HD domain containing 3 (HDDC3) in Sus scrofa

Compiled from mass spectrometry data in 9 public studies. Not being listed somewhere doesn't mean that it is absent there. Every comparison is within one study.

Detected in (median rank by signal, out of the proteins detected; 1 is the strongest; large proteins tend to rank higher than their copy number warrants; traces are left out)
stomach pylorus  rank 1500 of 3000 (1 study)
peripheral blood mononuclear cells  rank 1700 of 2800 (1 study)
longissimus dorsi muscle  rank 2900 of 5100 (1 study)
endometrium  rank 2900 of 5100 (1 study)
right ventricle  rank 3000 of 5000 (1 study)
left atrium  rank 3300 of 5200 (1 study)
left ventricle  rank 3300 of 5000 (1 study)
pancreas  rank 3800 of 6500 (2 studies, 3100 to 4600)
liver  rank 3600 of 5600 (1 study)
anterior pituitary cells  rank 4100 of 6400 (1 study)